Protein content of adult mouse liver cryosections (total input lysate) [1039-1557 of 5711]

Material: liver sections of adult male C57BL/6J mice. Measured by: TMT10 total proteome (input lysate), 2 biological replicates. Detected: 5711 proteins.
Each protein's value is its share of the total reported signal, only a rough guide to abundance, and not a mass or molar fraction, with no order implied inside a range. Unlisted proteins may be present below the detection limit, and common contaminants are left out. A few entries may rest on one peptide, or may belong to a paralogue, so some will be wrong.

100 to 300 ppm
• 2200002D01Rik
• Abca1
• Abcb10
• Abcc3
• Abcf2
• Abhd14b
• Acad10
• Acot13
• Acsm5
• Actn2
• Actr3
• Acy1
• Adss1
• Agmat
• Ak1
• Akr1d1
• Alcam
• Aldh1a7
• Alg5
• Als2
• Ankfy1
• Ankrd17
• Anp32b
• Anxa7
• Aox2
• Ap1b1
• Ap1g1
• Ap1m1
• Ap2a1
• Ap2b1
• Ap3d1
• Apmap
• Appl1
• Aqr
• Araf
• Arf3
• Arfgap1
• Arfgef2
• Arhgap5
• Arhgef12
• Arpc1a
• Arpc1b
• Asah1
• Ascc3
• Athl1
• Atp2b3
• Atp2b4
• Atp5d
• Atp5pf
• Atrx
• Aup1
• BC017158
• BC089597
• Bckdhb
• Bclaf1
• Birc6
• Blvra
• Blvrb
• Bub3
• C2cd2
• C8a
• C9
• Ca2
• Ca5a
• Cab39
• Cad
• Calm1
• Camsap2
• Capn2
• Cask
• Cbr4
• Cbs
• Ccar1
• Ccdc47
• Ccs
• Cct6a
• Cd82
• Cdc42bpa
• Cdh1
• Cfl1
• Cfl2
• Cgnl1
• Chchd3
• Ckap4
• Clasp2
• Clcc1
• Cldn3
• Clec4f
• Clip2
• Clmn
• Clptm1
• Clu
• Cmpk1
• Cnn3
• Cntnap1
• Cog7
• Col1a1
• Col1a2
• Cope
• Cops2
• Cops4
• Coq3
• Coq6
• Coq9
• Coro1b
• Coro7
• Cox5b
• Cox6b1
• Cox6c
• Cpne3
• Cpq
• Cpsf6
• Cryl1
• Csrp3
• Ctnnb1
• Ctsb
• Cul3
• Cul5
• Cutc
• Cyp2c37
• Cyp2j5
• Cyp4f13
• Cyp4f14
• Cyp51a1
• D3Z1N9
• Dad1
• Dbi
• Dcaf11
• Dcaf8
• Dcn
• Ddt
• Ddx39b
• Ddx3x
• Ddx42
• Ddx6
• Dennd1a
• Deptor
• Des
• Dglucy
• Dhcr24
• Dhrs1
• Dhrs7b
• Dhx29
• Diaph1
• Dis3
• Dis3l2
• Dkc1
• Dlg1
• Dnaja1
• Dnajc11
• Dock7
• Dpp9
• Drg1
• E9PW43 (Protein Gm10320)
• Echdc1
• Eci2
• Ecpas
• Eef1a2
• Ehd1
• Eif2a
• Eif2b1
• Eif2b3
• Eif3e
• Eif3g
• Eif3h
• Eif3k
• Eif4a3
• Eif4g3
• Eloa
• Eml4
• Entpd5
• Eps15
• Erbb2ip
• Ergic1
• Ermp1
• Erp44
• Esyt1
• Esyt2
• Etnk2
• Etnppl
• Exoc1
• Fabp4
• Fads2
• Fam213a
• Farp2
• Farsa
• Fbl
• Fdxr
• Fkbp4
• Flad1
• Ftl1
• Fubp3
• Fundc2
• Galk1
• Galm
• Gapvd1
• Gba1
• Gbf1
• Gclm
• Gda
• Gfpt1
• Glg1
• Glo1
• Glyctk
• Gm20390
• Gm20425
• Gm27029
• Gm4951
• Gna13
• Gnpat
• Gpd1l
• Gpm6a
• Gspt1
• Gss
• Gsto1
• Gstt1
• Gstt3
• H1-4
• H2ax
• Hacd3
• Hars1
• Hbs1l
• Hcfc1
• Hdgf
• Hectd1
• Herc4
• Hmga1
• Hmgb2
• Hnrnpa0
• Hnrnpa1
• Hnrnpab
• Hnrnpd
• Hnrnpr
• Hoga1
• Hp1bp3
• Hsd17b8
• Hsd3b7
• Hspa12a
• Htt
• Hykk
• Igkc
• Ilk
• Impdh2
• Ipo4
• Ipo5
• Ipo7
• Iqgap1
• Itgav
• Itgb1
• Itpr2
• Itsn1
• Iyd
• J3KMU2 (Protein Gm21820)
• Kank2
• Kdelr1
• Khsrp
• Ktn1
• Lama5
• Lamb2
• Lamp1
• Lclat1
• Lifr
• Lmf1
• Lmnb2
• Lmo7
• Lrpap1
• Luc7l3
• Luzp1
• Lyn
• Magt1
• Man2b1
• Manba
• Map7
• Mapk1
• Mat2a
• Mbl1
• Mboat7
• Mesd
• Mfn2
• Mgam
• Mocos
• Mogs
• Mon2
• Mpc1
• Mpst
• mt-Nd2
• Mtch2
• Mtnd4
• Mtrex
• Mtss1
• Mup17
• Mup20
• Mup3
• Mup8
• Myo1d
• Myom1
• Nae1
• Naglu
• Nans
• Nat2
• Nbea
• Ncstn
• Ndrg2
• Ndufb5
• Ndufs4
• Ndufv2
• Nedd4l
• Nemf
• Nexn
• Nfs1
• Ngly1
• Nherf1
• Nipsnap1
• Nipsnap3b
• Nln
• Nop2
• Nos1
• Nrdc
• Nrxn1
• Nt5c3a
• Nudcd1
• Nudt12
• Nudt7
• Numa1
• Numb
• Nup155
• Ogdhl
• Ola1
• Oxnad1
• Pacsin3
• Pafah1b1
• Pals2
• Park7
• Pde2a
• Pds5b
• Pebp1
• Pecr
• Pelo
• Pepd
• Pex1
• Pex6
• Pfas
• Pfkl
• Pfn1
• Pgap1
• Pgm2
• Phkb
• Phyhd1
• Pitpnb
• Pkp2
• Pmpcb
• Pnpla8
• Pnpt1
• Ppat
• Ppl
• Ppm1a
• Ppp1r12a
• Ppp2r5a
• Ppp2r5d
• Ppp6r3
• Prcp
• Prdx4
• Preb
• Prkag1
• Prkar2a
• Prkdc
• Prp4k
• Prpf19
• Prpf6
• Prrc2c
• Psap
• Psip1
• Psmb2
• Psmb5
• Psmb6
• Psmb8
• Psmb9
• Psmc3
• Psmd5
• Psme2
• Psme4
• Ptbp1
• Ptges3
• Ptk2
• Ptpn11
• Puf60
• Purb
• Pxmp2
• Pycr3
• Rab11b
• Rab14
• Rab18
• Rab7a
• Rab8a
• Raly
• Rapgef4
• Rbbp6
• Rbm26
• Rbm47
• Rbmx
• Rigi
• Rock2
• Rpgr
• Rpl27
• Rpl36a
• Rpl37a
• Rps10
• Rps13
• Rps16
• Rps19
• Rps5
• Rpsa
• Rsl1d1
• Rtn4ip1
• Ruvbl1
• Ryr2
• Samhd1
• Sart3
• Sbf1
• Scarb1
• Scarb2
• Scrn3
• Sec16a
• Sec24c
• Serpinb9
• Set
• Sf3a1
• Sf3b3
• Sfxn5
• Skic8
• Slc12a2
• Slc25a11
• Slc25a12
• Slc25a21
• Slc25a22
• Slc26a1
• Slc30a7
• Slc35a3
• Slc35d1
• Slc37a4
• Slc38a4
• Slc39a7
• Slco2b1
• Slk
• Snx6
• Sorbs1
• Spag9
• Spr
• Srd5a1
• Srm
• Srsf4
• Stat1
• Stat5b
• Stim1
• Sts
• Stxbp3
• Sult1b1
• Sult1d1
• Supt16
• Tap2
• Tardbp
• Tat
• Tbc1d8b
• Tbc1d9b
• Tbcd
• Tbl2
• Tcerg1
• Tex2
• Tfam
• Tfrc
• Tgfbi
• Tjp3
• Tmed10
• Tmed7
• Tmem97
• Tnc
• Tnnt2
• Tnpo1
• Tns1
• Tomm40
• Tor1aip1
• Tpd52l2
• Tpmt
• Tpp1
• Tra2b
• Trappc8
• Tubb4b
• U2af2
• Uap1
• Ube3a
• Ubxn4
• Ugt1a9
• Ugt2b35
• Ugt2b5
• Unc80
• Uqcrb
• Uqcrfs1
• Vapa
• Vapb
• Vps11
• Vps29
• Vps50
• Vtn
• Vwa5a
• Wapl
• Wars1
• Washc5
• Wdfy3
• Xpnpep1
• Xpo1
• Ybx1
• Ykt6
• Ywhag
• Ywhaz
• Zc3hav1
• Zfp780b
• Zfyve1
• Zmpste24
• Zzef1